## I79_018233 – Transcription initiation factor IIB, Cricetulus griseus

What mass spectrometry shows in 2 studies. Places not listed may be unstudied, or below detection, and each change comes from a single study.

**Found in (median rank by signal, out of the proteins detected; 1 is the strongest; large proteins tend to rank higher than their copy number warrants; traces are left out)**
  CHO-K1 cells	#1900 of 5000 (2 studies, 1800 to 1900)
  CHO-K1GS cells	#2500 of 4700 (1 study)

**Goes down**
  stationary phase (168 h) vs exponential growth phase (96 h) — non-antibody-producing CHO-K1GS cells grown in shake-flask culture — 1.5-fold (n=4)